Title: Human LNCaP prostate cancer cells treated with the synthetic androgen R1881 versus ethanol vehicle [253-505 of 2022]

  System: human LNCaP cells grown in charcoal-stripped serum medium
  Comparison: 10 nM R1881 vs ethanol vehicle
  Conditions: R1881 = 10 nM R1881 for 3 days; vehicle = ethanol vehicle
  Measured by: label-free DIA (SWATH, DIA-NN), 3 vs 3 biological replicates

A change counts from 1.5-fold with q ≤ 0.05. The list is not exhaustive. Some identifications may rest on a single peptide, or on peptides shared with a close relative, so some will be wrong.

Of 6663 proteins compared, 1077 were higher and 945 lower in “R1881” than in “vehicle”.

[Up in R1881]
Adenylyl cyclase-associated protein 2 (CAP2) [P40123]: 3.6×, 3/3 agree, q=5e-09; Guanylate-binding protein 1 (GBP1) [P32455]: 3.6×, 3/3 agree, q=6e-06; Low-density lipoprotein receptor-related protein 10 (LRP10) [Q7Z4F1]: 3.6×, 3/3 agree, q=0.001; Probable thioesterase PNKD (PNKD) [Q8N490]: 3.5×, 3/3 agree, q=1e-07; Divergent protein kinase domain 2A (DIPK2A) [Q8NDZ4]: 3.5×, 3/3 agree, q=9e-09; Ras-related protein Rab-3D (RAB3D) [O95716]: 3.5×, 3/3 agree, q=2e-09; Protein adenylyltransferase FICD (FICD) [Q9BVA6]: 3.5×, 3/3 agree, q=2e-05; Polyisoprenoid diphosphate/phosphate phosphohydrolase PLPP6 (PLPP6) [Q8IY26]: 3.5×, 3/3 agree, q=6e-08; Protein FAM177A1 (FAM177A1) [Q8N128]: 3.4×, 3/3 agree, q=6e-09; Phosphoacetylglucosamine mutase (PGM3) [O95394]: 3.4×, 3/3 agree, q=2e-09; Testis-specific Y-encoded-like protein 2 (TSPYL2) [Q9H2G4]: 3.4×, 3/3 agree, q=0.0002; Spondin-2 (SPON2) [Q9BUD6]: 3.4×, 3/3 agree, q=2e-09; Insulin-like growth factor 1 receptor (IGF1R) [P08069]: 3.4×, 3/3 agree, q=2e-06; Phosphatidylcholine transfer protein (PCTP) [Q9UKL6]: 3.4×, 3/3 agree, q=3e-06; Rho-related GTP-binding protein RhoB (RHOB) [P62745]: 3.4×, 3/3 agree, q=8e-07; Phosphofurin acidic cluster sorting protein 1 (PACS1) [Q6VY07]: 3.4×, 3/3 agree, q=6e-09; Very long chain fatty acid elongase 5 (ELOVL5) [Q9NYP7]: 3.4×, 3/3 agree, q=6e-09; F-box/LRR-repeat protein 8 (FBXL8) [Q96CD0]: 3.3×, 3/3 agree, q=3e-06; E3 SUMO-protein ligase PIAS1 (PIAS1) [O75925]: 3.3×, 3/3 agree, q=3e-05; STE20/SPS1-related proline-alanine-rich protein kinase (STK39) [Q9UEW8]: 3.3×, 3/3 agree, q=2e-09; TBC1 domain family member 4 (TBC1D4) [O60343]: 3.3×, 3/3 agree, q=1e-08; Divergent protein kinase domain 1A (DIPK1A) [Q5T7M9]: 3.3×, 3/3 agree, q=0.003; Soluble calcium-activated nucleotidase 1 (CANT1) [Q8WVQ1]: 3.3×, 3/3 agree, q=3e-09.
Very long chain fatty acid elongase 7 (ELOVL7) [A1L3X0]: 3.3×, 3/3 agree, q=5e-09; Coronin-1B (CORO1B) [Q9BR76]: 3.3×, 3/3 agree, q=3e-09; NEDD4 family-interacting protein 2 (NDFIP2) [Q9NV92]: 3.3×, 3/3 agree, q=1e-05; Serine/threonine-protein kinase/endoribonuclease IRE1 (ERN1) [O75460]: 3.3×, 3/3 agree, q=8e-07; Isobutyryl-CoA dehydrogenase, mitochondrial (ACAD8) [Q9UKU7]: 3.3×, 3/3 agree, q=3e-09; SID1 transmembrane family member 2 (SIDT2) [Q8NBJ9]: 3.3×, 3/3 agree, q=0.0002; Methylsterol monooxygenase 1 (MSMO1) [Q15800]: 3.2×, 3/3 agree, q=9e-08; Kelch-like protein 36 (KLHL36) [Q8N4N3]: 3.2×, 3/3 agree, q=0.01; Tripartite motif-containing protein 3 (TRIM3) [O75382]: 3.2×, 3/3 agree, q=1e-08; Coiled-coil domain-containing protein 149 (CCDC149) [Q6ZUS6]: 3.2×, 3/3 agree, q=0.0002; Sodium/hydrogen exchanger 8 (SLC9A8) [Q9Y2E8]: 3.2×, 3/3 agree, q=1e-05; Kynurenine--oxoglutarate transaminase 1 (KYAT1) [Q16773]: 3.2×, 3/3 agree, q=3e-05; Lysosomal acid phosphatase (ACP2) [P11117]: 3.1×, 3/3 agree, q=3e-09; Protein HID1 (HID1) [Q8IV36]: 3.1×, 3/3 agree, q=8e-09; ADP-ribosylation factor GTPase-activating protein 3 (ARFGAP3) [Q9NP61]: 3.1×, 3/3 agree, q=7e-09; Protein YIPF1 (YIPF1) [Q9Y548]: 3.1×, 3/3 agree, q=2e-07; DnaJ homolog subfamily B member 9 (DNAJB9) [Q9UBS3]: 3.1×, 3/3 agree, q=0.0002; Leucine-rich repeats and immunoglobulin-like domains protein 1 (LRIG1) [Q96JA1]: 3.1×, 3/3 agree, q=3e-06; MAP7 domain-containing protein 1 (MAP7D1) [Q3KQU3]: 3.1×, 3/3 agree, q=4e-09; Mineralization regulator ANKH (ANKH) [Q9HCJ1]: 3.1×, 3/3 agree, q=2e-07; Serine/threonine-protein kinase Sgk3 (SGK3) [Q96BR1]: 3.1×, 3/3 agree, q=8e-05; Calpain-2 catalytic subunit (CAPN2) [P17655]: 3×, 3/3 agree, q=7e-08; UPF0538 protein C2orf76 (C2orf76) [Q3KRA6]: 3×, 3/3 agree, q=7e-08.
Leukemia inhibitory factor receptor (LIFR) [P42702]: 3×, 3/3 agree, q=2e-05; Inositol polyphosphate 4-phosphatase type II (INPP4B) [O15327]: 3×, 3/3 agree, q=5e-06; CD9 antigen (CD9) [P21926]: 3×, 3/3 agree, q=6e-08; Prenylated Rab acceptor protein 1 (RABAC1) [Q9UI14]: 3×, 3/3 agree, q=6e-08; Tumor necrosis factor receptor superfamily member 10B (TNFRSF10B) [O14763]: 2.9×, 3/3 agree, q=3e-07; Liprin-beta-2 (PPFIBP2) [Q8ND30]: 2.9×, 3/3 agree, q=5e-09; Transmembrane protein 164 (TMEM164) [Q5U3C3]: 2.9×, 3/3 agree, q=0.002; Sphingolipid delta(4)-desaturase DES1 (DEGS1) [O15121]: 2.9×, 3/3 agree, q=6e-07; Ras-related protein Rab-4A (RAB4A) [P20338]: 2.9×, 3/3 agree, q=9e-09; Cytochrome b-245 chaperone 1 (CYBC1) [Q9BQA9]: 2.9×, 3/3 agree, q=2e-08; Fatty acid synthase (FASN) [P49327]: 2.9×, 3/3 agree, q=5e-09; Leucine-rich repeat flightless-interacting protein 2 (LRRFIP2) [Q9Y608]: 2.9×, 3/3 agree, q=1e-08; Stearoyl-CoA desaturase (SCD) [O00767]: 2.9×, 3/3 agree, q=1e-07; Tumor necrosis factor receptor type 1-associated DEATH domain protein (TRADD) [Q15628]: 2.9×, 3/3 agree, q=2e-07; Pleckstrin homology-like domain family A member 2 (PHLDA2) [Q53GA4]: 2.9×, 3/3 agree, q=0.0004; Protein lifeguard 3 (TMBIM1) [Q969X1]: 2.9×, 3/3 agree, q=6e-07; Small integral membrane protein 1 (SMIM1) [B2RUZ4]: 2.9×, 3/3 agree, q=0.0003; Calcium and integrin-binding protein 1 (CIB1) [Q99828]: 2.9×, 3/3 agree, q=2e-07; Delta-1-pyrroline-5-carboxylate dehydrogenase, mitochondrial (ALDH4A1) [P30038]: 2.8×, 3/3 agree, q=5e-09; Mitochondrial carnitine/acylcarnitine carrier protein (SLC25A20) [O43772]: 2.8×, 3/3 agree, q=5e-09; RNA-binding protein 47 (RBM47) [A0AV96]: 2.8×, 3/3 agree, q=3e-08; Multidrug resistance-associated protein 1 (ABCC1) [P33527]: 2.8×, 3/3 agree, q=5e-09; Transcription factor JunB (JUNB) [P17275]: 2.8×, 3/3 agree, q=4e-05.
Dynamin-1-like protein (DNM1L) [O00429]: 2.8×, 3/3 agree, q=5e-09; Serine/threonine-protein kinase WNK3 (WNK3) [Q9BYP7]: 2.8×, 3/3 agree, q=3e-05; Immunoglobulin-binding protein 1 (IGBP1) [P78318]: 2.8×, 3/3 agree, q=6e-09; Plastin-2 (LCP1) [P13796]: 2.8×, 3/3 agree, q=5e-09; Tight junction protein ZO-3 (TJP3) [O95049]: 2.8×, 3/3 agree, q=5e-05; Tsukushi (TSKU) [Q8WUA8]: 2.8×, 3/3 agree, q=0.002; CD63 antigen (CD63) [P08962]: 2.8×, 3/3 agree, q=6e-09; Transmembrane protein 120A (TMEM120A) [Q9BXJ8]: 2.8×, 3/3 agree, q=2e-06; Acyl-CoA-binding protein (DBI) [P07108]: 2.8×, 3/3 agree, q=2e-06; Sterol regulatory element-binding protein cleavage-activating protein (SCAP) [Q12770]: 2.8×, 3/3 agree, q=1e-05; 3-hydroxyisobutyryl-CoA hydrolase, mitochondrial (HIBCH) [Q6NVY1]: 2.8×, 3/3 agree, q=4e-08; Synaptosomal-associated protein 23 (SNAP23) [O00161]: 2.8×, 3/3 agree, q=1e-08; Beta-1,4-galactosyltransferase 1 (B4GALT1) [P15291]: 2.7×, 3/3 agree, q=4e-07; BTB/POZ domain-containing protein KCTD21 (KCTD21) [Q4G0X4]: 2.7×, 3/3 agree, q=2e-05; Very low-density lipoprotein receptor (VLDLR) [P98155]: 2.7×, 3/3 agree, q=7e-06; Diacylglycerol kinase alpha (DGKA) [P23743]: 2.7×, 3/3 agree, q=5e-07; Stromal membrane-associated protein 1 (SMAP1) [Q8IYB5]: 2.7×, 3/3 agree, q=6e-06; Protein transport protein Sec24D (SEC24D) [O94855]: 2.7×, 3/3 agree, q=1e-08; Alpha/beta hydrolase domain-containing protein 17B (ABHD17B) [Q5VST6]: 2.7×, 3/3 agree, q=9e-05; Protein bicaudal D homolog 2 (BICD2) [Q8TD16]: 2.7×, 3/3 agree, q=4e-07; N-acylneuraminate cytidylyltransferase (CMAS) [Q8NFW8]: 2.7×, 3/3 agree, q=7e-09; Ribosome-binding protein 1 (RRBP1) [Q9P2E9]: 2.7×, 3/3 agree, q=7e-09; NPC intracellular cholesterol transporter 1 (NPC1) [O15118]: 2.7×, 3/3 agree, q=7e-08.
Ras-related protein Rab-40C (RAB40C) [Q96S21]: 2.7×, 3/3 agree, q=0.0002; Geranylgeranyl pyrophosphate synthase (GGPS1) [O95749]: 2.7×, 3/3 agree, q=1e-07; Claudin-4 (CLDN4) [O14493]: 2.7×, 3/3 agree, q=5e-06; Annexin A1 (ANXA1) [P04083]: 2.7×, 3/3 agree, q=4e-06; Membrane protein FAM174B (FAM174B) [Q3ZCQ3]: 2.7×, 3/3 agree, q=8e-05; Sialidase-1 (NEU1) [Q99519]: 2.7×, 3/3 agree, q=4e-07; Lathosterol oxidase (SC5D) [O75845]: 2.7×, 3/3 agree, q=1e-06; Voltage-gated chloride channel TMC4 (TMC4) [Q7Z404]: 2.7×, 3/3 agree, q=2e-07; Transducin-like enhancer protein 1 (TLE1) [Q04724]: 2.6×, 3/3 agree, q=1e-05; Squalene synthase (FDFT1) [P37268]: 2.6×, 3/3 agree, q=8e-09; AP-1 complex subunit sigma-2 (AP1S2) [P56377]: 2.6×, 3/3 agree, q=3e-06; Microtubule-associated protein 1 light chain 3 alpha (MAP1LC3A) [Q9H492]: 2.6×, 3/3 agree, q=7e-08; Ubiquitin carboxyl-terminal hydrolase 54 (USP54) [Q70EL1]: 2.6×, 3/3 agree, q=8e-07; Sterol-4-alpha-carboxylate 3-dehydrogenase, decarboxylating (NSDHL) [Q15738]: 2.6×, 3/3 agree, q=8e-09; Elongation factor G, mitochondrial (GFM1) [Q96RP9]: 2.6×, 3/3 agree, q=8e-09; Small G protein signaling modulator 3 (SGSM3) [Q96HU1]: 2.6×, 3/3 agree, q=8e-07; Glutamate dehydrogenase 1, mitochondrial (GLUD1) [P00367]: 2.6×, 3/3 agree, q=8e-09; PHD finger protein 1 (PHF1) [O43189]: 2.6×, 2/2 agree, q=0.005; Zinc-regulated GTPase metalloprotein activator 1A (ZNG1A) [Q9BRT8]: 2.6×, 3/3 agree, q=8e-09; Epididymis-specific alpha-mannosidase (MAN2B2) [Q9Y2E5]: 2.6×, 3/3 agree, q=2e-06; Lysophosphatidylserine lipase ABHD12 (ABHD12) [Q8N2K0]: 2.6×, 3/3 agree, q=1e-07; Arginase-2, mitochondrial (ARG2) [P78540]: 2.6×, 3/3 agree, q=5e-08; Transmembrane protein 184A (TMEM184A) [Q6ZMB5]: 2.6×, 3/3 agree, q=1e-06.
Peroxisomal acyl-coenzyme A oxidase 3 (ACOX3) [O15254]: 2.6×, 3/3 agree, q=2e-07; PDZ and LIM domain protein 5 (PDLIM5) [Q96HC4]: 2.6×, 3/3 agree, q=2e-08; Adapter SH3BGRL (SH3BGRL) [O75368]: 2.5×, 3/3 agree, q=3e-07; Syntaxin-binding protein 2 (STXBP2) [Q15833]: 2.5×, 3/3 agree, q=1e-07; p21-activated protein kinase-interacting protein 1 (PAK1IP1) [Q9NWT1]: 2.5×, 3/3 agree, q=4e-08; Disintegrin and metalloproteinase domain-containing protein 9 (ADAM9) [Q13443]: 2.5×, 3/3 agree, q=4e-07; Reticulon-1 (RTN1) [Q16799]: 2.5×, 3/3 agree, q=3e-06; Formin-binding protein 1-like (FNBP1L) [Q5T0N5]: 2.5×, 3/3 agree, q=2e-07; UDP-N-acetylhexosamine pyrophosphorylase (UAP1) [Q16222]: 2.5×, 3/3 agree, q=1e-08; DCC-interacting protein 13-beta (APPL2) [Q8NEU8]: 2.5×, 3/3 agree, q=2e-08; Homer protein homolog 2 (HOMER2) [Q9NSB8]: 2.5×, 3/3 agree, q=1e-07.

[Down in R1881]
Anillin (ANLN) [Q9NQW6]: 3.3×, 2/2 agree, q=0.002; DNA replication complex GINS protein SLD5 (GINS4) [Q9BRT9]: 3.3×, 3/3 agree, q=2e-06; ETS homologous factor (EHF) [Q9NZC4]: 3.2×, 3/3 agree, q=5e-06; HAUS augmin-like complex subunit 8 (HAUS8) [Q9BT25]: 3.2×, 2/2 agree, q=0.0002; DNA polymerase delta subunit 3 (POLD3) [Q15054]: 3.2×, 3/3 agree, q=1e-07; Epithelial cell adhesion molecule (EPCAM) [P16422]: 3.1×, 3/3 agree, q=2e-07; Neural cell adhesion molecule 2 (NCAM2) [O15394]: 3.1×, 3/3 agree, q=3e-09; RecQ-mediated genome instability protein 2 (RMI2) [Q96E14]: 3.1×, 3/3 agree, q=3e-05; DNA polymerase delta subunit 2 (POLD2) [P49005]: 3.1×, 3/3 agree, q=4e-07; Metallothionein-1X (MT1X) [P80297]: 3×, 3/3 agree, q=3e-06; rRNA N(6)-adenosine-methyltransferase ZCCHC4 (ZCCHC4) [Q9H5U6]: 3×, 3/3 agree, q=0.001; Flap endonuclease 1 (FEN1) [P39748]: 3×, 3/3 agree, q=3e-09.
Serine/threonine-protein kinase VRK1 (VRK1) [Q99986]: 3×, 3/3 agree, q=1e-08; Kinesin-like protein KIF22 (KIF22) [Q14807]: 3×, 2/2 agree, q=0.0004; DNA polymerase epsilon subunit 3 (POLE3) [Q9NRF9]: 3×, 3/3 agree, q=6e-06; DNA excision repair protein ERCC-6-like (ERCC6L) [Q2NKX8]: 3×, 3/3 agree, q=2e-06; Electrogenic sodium bicarbonate cotransporter 1 (SLC4A4) [Q9Y6R1]: 3×, 3/3 agree, q=4e-07; Phosphoserine aminotransferase (PSAT1) [Q9Y617]: 3×, 3/3 agree, q=4e-09; Mediator of DNA damage checkpoint protein 1 (MDC1) [Q14676]: 3×, 3/3 agree, q=3e-07; DNA primase large subunit (PRIM2) [P49643]: 3×, 3/3 agree, q=2e-05; Cell cycle regulator of non-homologous end joining (CYREN) [Q9BWK5]: 3×, 3/3 agree, q=0.0001; Proliferating cell nuclear antigen (PCNA) [P12004]: 3×, 3/3 agree, q=5e-09; Pogo transposable element with KRAB domain (POGK) [Q9P215]: 2.9×, 3/3 agree, q=0.002; Fermitin family homolog 1 (FERMT1) [Q9BQL6]: 2.9×, 3/3 agree, q=2e-05.
Desmocollin-2 (DSC2) [Q02487]: 2.9×, 3/3 agree, q=0.0005; Helicase-like transcription factor (HLTF) [Q14527]: 2.9×, 3/3 agree, q=1e-07; Plakophilin-4 (PKP4) [Q99569]: 2.9×, 3/3 agree, q=1e-08; SIN3-HDAC complex-associated factor (SINHCAF) [Q9NP50]: 2.9×, 3/3 agree, q=0.0002; Lamina-associated polypeptide 2, isoform alpha (TMPO) [P42166]: 2.9×, 3/3 agree, q=5e-09; Protein S100-A13 (S100A13) [Q99584]: 2.9×, 2/2 agree, q=6e-05; Zinc finger CCCH domain-containing protein 8 (ZC3H8) [Q8N5P1]: 2.9×, 2/2 agree, q=0.001; Inner centromere protein (INCENP) [Q9NQS7]: 2.9×, 3/3 agree, q=0.001; Protein CMSS1 (CMSS1) [Q9BQ75]: 2.9×, 3/3 agree, q=2e-07; DNA topoisomerase 2-binding protein 1 (TOPBP1) [Q92547]: 2.9×, 2/2 agree, q=0.0006; Protein regulator of cytokinesis 1 (PRC1) [O43663]: 2.8×, 3/3 agree, q=0.01; Poly [ADP-ribose] polymerase 2 (PARP2) [Q9UGN5]: 2.8×, 3/3 agree, q=4e-06.
Actin-binding LIM protein 1 (ABLIM1) [O14639]: 2.8×, 3/3 agree, q=6e-05; Exportin-5 (XPO5) [Q9HAV4]: 2.8×, 3/3 agree, q=1e-07; Podocalyxin (PODXL) [O00592]: 2.8×, 3/3 agree, q=0.0003; UDP-glucuronosyltransferase 2B17 (UGT2B17) [O75795]: 2.8×, 3/3 agree, q=0.0002; Protein RCC2 (RCC2) [Q9P258]: 2.8×, 3/3 agree, q=6e-09; Protein BTG1 (BTG1) [P62324]: 2.8×, 3/3 agree, q=0.001; Origin recognition complex subunit 2 (ORC2) [Q13416]: 2.8×, 3/3 agree, q=0.0002; Ribonuclease H2 subunit A (RNASEH2A) [O75792]: 2.7×, 3/3 agree, q=1e-07; F-box only protein 22 (FBXO22) [Q8NEZ5]: 2.7×, 3/3 agree, q=3e-08; Protein timeless homolog (TIMELESS) [Q9UNS1]: 2.7×, 3/3 agree, q=0.0009; Inactive tyrosine-protein kinase 7 (PTK7) [Q13308]: 2.7×, 3/3 agree, q=1e-06; Replication factor C subunit 4 (RFC4) [P35249]: 2.7×, 3/3 agree, q=3e-08.
Nuclear factor 1 X-type (NFIX) [Q14938]: 2.7×, 3/3 agree, q=3e-07; Nucleolar RNA helicase 2 (DDX21) [Q9NR30]: 2.6×, 3/3 agree, q=8e-09; Cyclin-dependent kinase 4 (CDK4) [P11802]: 2.6×, 3/3 agree, q=4e-08; Mitochondrial genome maintenance exonuclease 1 (MGME1) [Q9BQP7]: 2.6×, 3/3 agree, q=4e-07; Axin interactor, dorsalization-associated protein (AIDA) [Q96BJ3]: 2.6×, 3/3 agree, q=2e-07; Pre-rRNA-processing protein TSR1 homolog (TSR1) [Q2NL82]: 2.6×, 3/3 agree, q=1e-08; Serine/threonine-protein phosphatase PP1-gamma catalytic subunit (PPP1CC) [P36873]: 2.6×, 3/3 agree, q=5e-08; Ribonuclease H2 subunit C (RNASEH2C) [Q8TDP1]: 2.6×, 3/3 agree, q=2e-07; MAD2L1-binding protein (MAD2L1BP) [Q15013]: 2.6×, 3/3 agree, q=0.0004; tRNA-specific adenosine deaminase 2 (ADAT2) [Q7Z6V5]: 2.6×, 2/2 agree, q=0.005; Ribonucleoside-diphosphate reductase large subunit (RRM1) [P23921]: 2.6×, 3/3 agree, q=8e-09; Ribonuclease H2 subunit B (RNASEH2B) [Q5TBB1]: 2.6×, 3/3 agree, q=2e-07.
Citron Rho-interacting kinase (CIT) [O14578]: 2.6×, 2/2 agree, q=0.02; Inosine-5'-monophosphate dehydrogenase 2 (IMPDH2) [P12268]: 2.6×, 3/3 agree, q=9e-09; Transcription termination factor 2 (TTF2) [Q9UNY4]: 2.6×, 3/3 agree, q=1e-05; Bifunctional methylenetetrahydrofolate dehydrogenase/cyclohydrolase, mitochondrial (MTHFD2) [P13995]: 2.6×, 3/3 agree, q=9e-09; 3'-5' exoribonuclease 1 (ERI1) [Q8IV48]: 2.6×, 3/3 agree, q=1e-05; Telomere-associated protein RIF1 (RIF1) [Q5UIP0]: 2.5×, 3/3 agree, q=2e-06; ATPase family AAA domain-containing protein 2 (ATAD2) [Q6PL18]: 2.5×, 3/3 agree, q=5e-07; Insulin-like growth factor-binding protein 2 (IGFBP2) [P18065]: 2.5×, 3/3 agree, q=8e-07; Origin recognition complex subunit 3 (ORC3) [Q9UBD5]: 2.5×, 3/3 agree, q=3e-05; Growth factor receptor-bound protein 10 (GRB10) [Q13322]: 2.5×, 3/3 agree, q=1e-06; CUE domain-containing protein 2 (CUEDC2) [Q9H467]: 2.5×, 3/3 agree, q=3e-05; tRNA N(3)-cytidine methyltransferase METTL2B (METTL2B) [Q6P1Q9]: 2.5×, 3/3 agree, q=0.0002.
Diacylglycerol kinase eta (DGKH) [Q86XP1]: 2.5×, 3/3 agree, q=0.03; Replication factor C subunit 3 (RFC3) [P40938]: 2.5×, 3/3 agree, q=3e-08; C-terminal-binding protein 1 (CTBP1) [Q13363]: 2.5×, 3/3 agree, q=2e-08; TLE family member 5 (TLE5) [Q08117]: 2.5×, 3/3 agree, q=0.0004; Protein LSM14 homolog B (LSM14B) [Q9BX40]: 2.5×, 3/3 agree, q=2e-06; Replication factor C subunit 2 (RFC2) [P35250]: 2.5×, 3/3 agree, q=5e-08; Ribosomal oxygenase 2 (RIOX2) [Q8IUF8]: 2.4×, 3/3 agree, q=2e-06; Histone chaperone ASF1A (ASF1A) [Q9Y294]: 2.4×, 3/3 agree, q=7e-06; Dimethyladenosine transferase (DIMT1) [Q9UNQ2]: 2.4×, 3/3 agree, q=8e-08; Non-structural maintenance of chromosomes element 4 homolog A (NSMCE4A) [Q9NXX6]: 2.4×, 3/3 agree, q=9e-05; Protein arginine N-methyltransferase 3 (PRMT3) [O60678]: 2.4×, 3/3 agree, q=2e-07; Histone acetyltransferase KAT2A (KAT2A) [Q92830]: 2.4×, 3/3 agree, q=6e-07.
Calcium/calmodulin-dependent protein kinase kinase 1 (CAMKK1) [Q8N5S9]: 2.4×, 2/2 agree, q=0.001; Trimeric intracellular cation channel type B (TMEM38B) [Q9NVV0]: 2.4×, 3/3 agree, q=5e-06; PMS1 protein homolog 1 (PMS1) [P54277]: 2.4×, 3/3 agree, q=4e-06; Replication factor C subunit 5 (RFC5) [P40937]: 2.4×, 3/3 agree, q=1e-08; Exosome complex component RRP43 (EXOSC8) [Q96B26]: 2.4×, 3/3 agree, q=1e-08; Calcium/calmodulin-dependent protein kinase type II subunit delta (CAMK2D) [Q13557]: 2.4×, 3/3 agree, q=2e-07; Polyamine-modulated factor 1 (PMF1) [Q6P1K2]: 2.4×, 3/3 agree, q=3e-05; DNA topoisomerase 3-alpha (TOP3A) [Q13472]: 2.4×, 3/3 agree, q=2e-05; Serine/threonine-protein kinase ATR (ATR) [Q13535]: 2.4×, 3/3 agree, q=0.0006; Nuclear receptor 2C2-associated protein (NR2C2AP) [Q86WQ0]: 2.4×, 3/3 agree, q=2e-07; DnaJ homolog subfamily C member 9 (DNAJC9) [Q8WXX5]: 2.4×, 3/3 agree, q=1e-06; Sterile alpha motif domain-containing protein 1 (SAMD1) [Q6SPF0]: 2.4×, 3/3 agree, q=1e-05.
Ubiquitin carboxyl-terminal hydrolase 22 (USP22) [Q9UPT9]: 2.4×, 3/3 agree, q=4e-05; Allograft inflammatory factor 1-like (AIF1L) [Q9BQI0]: 2.3×, 3/3 agree, q=2e-07; Polycomb protein SCMH1 (SCMH1) [Q96GD3]: 2.3×, 3/3 agree, q=0.001; POZ-, AT hook-, and zinc finger-containing protein 1 (PATZ1) [Q9HBE1]: 2.3×, 3/3 agree, q=0.0003; Protein transport protein Sec61 subunit alpha isoform 2 (SEC61A2) [Q9H9S3]: 2.3×, 3/3 agree, q=0.0004; Protein MIS12 homolog (MIS12) [Q9H081]: 2.3×, 2/2 agree, q=0.0009; Exosome complex component RRP41 (EXOSC4) [Q9NPD3]: 2.3×, 3/3 agree, q=4e-08; tRNA N(3)-cytidine methyltransferase METTL8, mitochondrial (METTL8) [Q9H825]: 2.3×, 2/2 agree, q=0.002; E3 ubiquitin-protein ligase RAD18 (RAD18) [Q9NS91]: 2.3×, 3/3 agree, q=1e-06; Replication factor C subunit 1 (RFC1) [P35251]: 2.3×, 3/3 agree, q=2e-07; Prostaglandin F2 receptor negative regulator (PTGFRN) [Q9P2B2]: 2.3×, 3/3 agree, q=4e-08; Protein TASOR 2 (TASOR2) [Q5VWN6]: 2.3×, 3/3 agree, q=0.0001.
Ephrin type-B receptor 4 (EPHB4) [P54760]: 2.3×, 3/3 agree, q=0.008; Transcription factor RFX3 (RFX3) [P48380]: 2.3×, 3/3 agree, q=0.0001; Spindlin interactor and repressor of chromatin-binding protein (SPINDOC) [Q9BUA3]: 2.3×, 3/3 agree, q=0.002; DNA dC->dU-editing enzyme APOBEC-3B (APOBEC3B) [Q9UH17]: 2.3×, 3/3 agree, q=5e-06; MAGUK p55 subfamily member 2 (MPP2) [Q14168]: 2.3×, 3/3 agree, q=0.0003; Exosome complex component MTR3 (EXOSC6) [Q5RKV6]: 2.3×, 3/3 agree, q=2e-08; SLAIN motif-containing protein 1 (SLAIN1) [Q8ND83]: 2.3×, 3/3 agree, q=0.001; Serine/threonine-protein kinase Chk1 (CHEK1) [O14757]: 2.3×, 3/3 agree, q=0.0008; Structural maintenance of chromosomes protein 6 (SMC6) [Q96SB8]: 2.3×, 2/2 agree, q=0.0006; CDK5 regulatory subunit-associated protein 2 (CDK5RAP2) [Q96SN8]: 2.3×, 3/3 agree, q=0.0003; DNA-directed RNA polymerase I subunit RPA49 (POLR1E) [Q9GZS1]: 2.3×, 3/3 agree, q=4e-07; Protein CIP2A (CIP2A) [Q8TCG1]: 2.3×, 2/2 agree, q=7e-05.
ADP-ribosylation factor-like protein 6-interacting protein 6 (ARL6IP6) [Q8N6S5]: 2.3×, 3/3 agree, q=0.001; Fanconi anemia group D2 protein (FANCD2) [Q9BXW9]: 2.3×, 3/3 agree, q=7e-05; Kinetochore-associated protein NSL1 homolog (NSL1) [Q96IY1]: 2.3×, 3/3 agree, q=0.0003; Telomere length regulation protein TEL2 homolog (TELO2) [Q9Y4R8]: 2.3×, 3/3 agree, q=3e-07; Paternally-expressed gene 3 protein (PEG3) [Q9GZU2]: 2.2×, 3/3 agree, q=3e-05; DNA-directed RNA polymerase I subunit RPA2 (POLR1B) [Q9H9Y6]: 2.2×, 3/3 agree, q=2e-07; Heat shock 70 kDa protein 4L (HSPA4L) [O95757]: 2.2×, 3/3 agree, q=3e-08.